CELE_F09E10.7 (DUF4440 domain-containing protein) in Caenorhabditis elegans [A0A078BPG0]

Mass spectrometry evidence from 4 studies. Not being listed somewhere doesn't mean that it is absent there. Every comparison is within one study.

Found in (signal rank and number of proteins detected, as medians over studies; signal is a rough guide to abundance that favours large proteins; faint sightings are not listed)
- dauer larva — #1600 of 3100 (1 study)
- young adult — #2700 of 4900 (1 study)
- whole animal — #2700 of 4300 (1 study)

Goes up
- UV-B (60 mJ/cm2, 6 h) vs mock treatment — whole L1 larvae of Caenorhabditis elegans lin-52(n771) mutants — 1.5-fold (n=5)

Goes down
- L3 larvae (exiting dauer) vs dauer larvae — whole daf-2(e1370) mutant Caenorhabditis elegans larvae — 3.1-fold (n=3)